**Mus musculus Cpd (Carboxypeptidase D) (entries 1 to 151 of 302)**

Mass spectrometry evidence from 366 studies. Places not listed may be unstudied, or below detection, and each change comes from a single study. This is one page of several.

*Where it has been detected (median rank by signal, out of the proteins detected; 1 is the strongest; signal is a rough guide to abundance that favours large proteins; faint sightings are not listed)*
sublingual gland [no. 170 of 3900 (1 study)]
submandibular gland [no. 210 of 3900 (1 study)]
lacrimal gland [no. 140 of 1500 (1 study)]
colon epithelium (Mus musculus with Citrobacter rodentium) [no. 340 of 6300 (1 study)]
intestinal crypts [no. 420 of 3800 (2 studies, 260 to 570)]
intestinal crypt (Paneth cell-enriched) [no. 240 of 1000 (1 study)]
Hepa 1-6 cells [no. 720 of 7800 (1 study)]
intestinal smooth muscle [no. 290 of 960 (1 study)]
gastric epithelial cells [no. 640 of 4400 (1 study)]
colon epithelial cells [no. 840 of 4700 (5 studies, 420 to 2700)]
γδT17 cells [no. 1000 of 6100 (1 study)]
proximal colon [no. 1100 of 5900 (1 study)]
muscle stem cells [no. 1200 of 6900 (1 study)]
B16-F10 cells [no. 1200 of 7400 (1 study)]
hippocampal neurons [no. 1200 of 7300 (2 studies, 1100 to 1400)]
primary neurons [no. 1400 of 9200 (1 study)]
tear fluid [no. 550 of 1300 (2 studies, 530 to 570)]
intestinal epithelial cells [no. 1300 of 7300 (1 study)]
distal colon [no. 1200 of 6000 (1 study)]
forebrain [no. 1400 of 7600 (1 study)]
forebrain excitatory neurons [no. 1100 of 4700 (1 study)]
NSC-34 cells [no. 1300 of 6300 (1 study)]
subcutaneous white adipose tissue [no. 1300 of 6100 (3 studies, 550 to 3800)]
cerebrospinal fluid [no. 720 of 1900 (4 studies, 670 to 1100)]
pancreatic islets [no. 1300 of 5900 (5 studies, 660 to 1500)]
cortical astrocytes [no. 1300 of 6500 (1 study)]
cortical cultures [no. 1100 of 4200 (1 study)]
spinal cord neural stem cells [no. 1200 of 5400 (1 study)]
cortex [no. 1400 of 6700 (1 study)]
cortical cultures (Mus musculus with Human alphaherpesvirus 1) [no. 1200 of 4100 (1 study)]
dorsal root ganglion [no. 1700 of 7900 (3 studies, 970 to 2900)]
GT1-7 cells [no. 1200 of 3700 (1 study)]
podocytes [no. 1400 of 5500 (2 studies, 1100 to 1700)]
mIMCD-3 cells [no. 1400 of 5100 (2 studies, 1300 to 1500)]
ileum [no. 1500 of 6100 (1 study)]
intestinal villus [no. 640 of 1000 (1 study)]
colon (Mus musculus with Citrobacter rodentium) [no. 1400 of 4700 (1 study)]
Paneth cells (Mus musculus with Salmonella enterica) [no. 1400 of 4600 (1 study)]
bone marrow-derived macrophages [no. 1600 of 6200 (8 studies, middle half 1200 to 1800)]
large intestine [no. 1700 of 7300 (1 study)]
embryo head [no. 1700 of 7400 (1 study)]
stomach [no. 1800 of 7700 (3 studies, 1500 to 2300)]
MEF cells [no. 1500 of 5100 (1 study)]
Paneth cells [no. 1500 of 4600 (1 study)]
liver endothelial cells [no. 1400 of 4100 (1 study)]
saliva [no. 1100 of 2700 (1 study)]
reticulocytes [no. 1100 of 2700 (1 study)]
cortical neurons [no. 1600 of 5500 (6 studies, 700 to 1900)]
C2C12 cells [no. 1700 of 6100 (2 studies, 1700 to 1800)]
ML-1 cells [no. 1900 of 7000 (1 study)]
kidney glomerulus [no. 2200 of 8800 (1 study)]
mini-oocytes [no. 1800 of 6000 (1 study)]
cultured hippocampal neurons [no. 1600 of 4400 (1 study)]
Neuro-2a cells [no. 2000 of 6900 (3 studies, 1300 to 2100)]
epididymal white adipose tissue [no. 1900 of 6700 (2 studies, 960 to 2900)]
mixed forebrain culture [no. 1400 of 3300 (1 study)]
glomeruli [no. 2400 of 9700 (1 study)]
astrocytes [no. 2000 of 6800 (2 studies, 1600 to 2400)]
cortical neurons (Mus musculus with West Nile virus) [no. 1700 of 4800 (1 study)]
MIN6 cells [no. 1800 of 5600 (2 studies, 1200 to 2500)]
cerebral cortex [no. 1900 of 6300 (9 studies, middle half 1700 to 2200)]
NIH-3T3 cells [no. 1900 of 5800 (4 studies, 1600 to 2000)]
hepatoma cells [no. 2300 of 8600 (1 study)]
spinal cord stem cell cultures [no. 1700 of 4900 (1 study)]
cerebral microvessels [no. 1200 of 2300 (1 study)]
cortico-hippocampal neurons [no. 1600 of 3800 (1 study)]
small intestine epithelium [no. 1700 of 4200 (2 studies, 1100 to 2300)]
N9 microglia [no. 2000 of 6300 (1 study)]
alveolar type 2 cells [no. 1600 of 3700 (1 study)]
cecal submucosal edema [no. 1200 of 2100 (1 study)]
prefrontal cortex [no. 2100 of 6200 (3 studies, 1900 to 2200)]
neocortex [no. 1900 of 5100 (1 study)]
neuroblastoma tumor [no. 2500 of 8200 (2 studies, 1900 to 3100)]
thalamus [no. 2600 of 8800 (1 study)]
hypothalamus [no. 2300 of 7100 (3 studies, 1900 to 2700)]
anterior presomitic mesoderm [no. 2500 of 7500 (1 study)]
lens [no. 1600 of 3200 (1 study)]
fibroblasts [no. 2300 of 6400 (2 studies, 1300 to 3300)]
brain endothelial cells [no. 2000 of 4900 (4 studies, 1600 to 3100)]
cultured microglia [no. 2400 of 7000 (1 study)]
macrophages [no. 2100 of 5500 (2 studies, 2000 to 2300)]
pancreas [no. 2400 of 7000 (3 studies, 380 to 2800)]
somites [no. 2500 of 7500 (1 study)]
inhibitory forebrain neurons [no. 1800 of 3800 (1 study)]
J774A.1 cells [no. 2300 of 5900 (1 study)]
embryonic fibroblasts [no. 2500 of 6500 (18 studies, middle half 1900 to 2900)]
pulmonary artery smooth muscle cells [no. 1500 of 2200 (1 study)]
posterior presomitic mesoderm [no. 2700 of 7400 (1 study)]
medial prefrontal cortex [no. 1500 of 2400 (1 study)]
hippocampus [no. 2300 of 5400 (20 studies, middle half 1500 to 2800)]
intestine [no. 2500 of 6000 (4 studies, 1800 to 3100)]
head [no. 2400 of 5800 (1 study)]
dentate gyrus granule cell layer [no. 1900 of 3700 (1 study)]
lung tumor [no. 2300 of 5000 (2 studies, 1300 to 3300)]
RAW264.7 cells [no. 2300 of 5300 (3 studies, 1600 to 3600)]
intestinal organoids [no. 2300 of 5300 (2 studies, 2200 to 2500)]
Th17 cells [no. 2500 of 6000 (1 study)]
glomerulus [no. 2400 of 5100 (4 studies, 1700 to 2600)]
sperm [no. 2200 of 4600 (2 studies, 1800 to 2600)]
pancreatic cancer cells [no. 2800 of 7100 (1 study)]
heart [no. 2500 of 5300 (4 studies, 1400 to 4800)]
jejunum [no. 2500 of 5400 (3 studies, 1300 to 3600)]
brain [no. 2600 of 6000 (28 studies, middle half 1700 to 3400)]
AML12 cells [no. 2600 of 5800 (2 studies, 2400 to 2800)]
hippocampal CA pyramidal cell layer [no. 2100 of 3800 (1 study)]
spermatocytes [no. 2900 of 7000 (1 study)]
neural stem cells [no. 2800 of 6500 (2 studies, 1500 to 4100)]
kidney [no. 2700 of 5900 (15 studies, middle half 2400 to 3000)]
frontal cortex [no. 2600 of 5400 (2 studies, 2100 to 3000)]
gonadal white adipocytes [no. 3100 of 7600 (1 study)]
induced regulatory T cells [no. 2200 of 3800 (1 study)]
LM3 cells [no. 2700 of 5800 (1 study)]
round spermatids [no. 3000 of 7000 (1 study)]
embryonic cerebral cortex [no. 2800 of 6200 (2 studies, 2600 to 3000)]
paw skin [no. 3000 of 6900 (2 studies, 3000 to 3100)]
pancreatic epithelial cells [no. 2700 of 5400 (1 study)]
immortalized bone marrow-derived macrophages [no. 2600 of 5100 (3 studies, 1500 to 3000)]
liver sinusoidal endothelial cells [no. 3000 of 6500 (1 study)]
colon [no. 2300 of 3900 (9 studies, middle half 1600 to 2600)]
iKras PDAC cells [no. 2700 of 5100 (1 study)]
retina [no. 3300 of 7500 (2 studies, 3100 to 3400)]
KPK cells [no. 2300 of 3700 (1 study)]
NCU10K cells [no. 2400 of 3600 (1 study)]
nucleus accumbens [no. 2900 of 5400 (1 study)]
Hoxb8-derived neutrophils [no. 2500 of 3900 (1 study)]
sciatic nerve [no. 3300 of 6700 (4 studies, 1800 to 4300)]
hepatocytes [no. 3300 of 6600 (3 studies, 2400 to 5000)]
testis [no. 3400 of 7200 (5 studies, 1500 to 5900)]
small intestine [no. 3100 of 6000 (2 studies, 2800 to 3400)]
embryo [no. 3100 of 5700 (1 study)]
immortalized macrophages [no. 2900 of 4900 (1 study)]
kidney medullary cells [no. 2700 of 4200 (1 study)]
primary myoblasts [no. 3200 of 6000 (1 study)]
gastruloids [no. 3100 of 5500 (1 study)]
bEnd.3 cells [no. 3100 of 5300 (2 studies, 2700 to 3400)]
tenocytes [no. 3300 of 6200 (1 study)]
ovary [no. 3500 of 6900 (2 studies, 2600 to 4500)]
lung [no. 3600 of 7000 (9 studies, middle half 2300 to 3900)]
BMA3.1A7 cells [no. 3200 of 5500 (1 study)]
cardiomyocytes [no. 3200 of 5500 (1 study)]
Ba/F3 cells [no. 3300 of 5700 (1 study)]
Pfa1 cells [no. 2800 of 4100 (1 study)]
gonadal adipose tissue [no. 3600 of 6400 (1 study)]
IMG microglial cells [no. 4000 of 7700 (2 studies, 3300 to 4600)]
cecum [no. 2900 of 4200 (1 study)]
liver [no. 3600 of 6500 (23 studies, middle half 2700 to 4300)]
subcutaneous adipose tissue [no. 4200 of 8700 (1 study)]
spinal cord macrophages [no. 4200 of 8400 (1 study)]
dentate gyrus [no. 3100 of 4700 (1 study)]
kidney tubules [no. 3600 of 6100 (2 studies, 3300 to 3800)]
E0771 cells [no. 3500 of 6000 (1 study)]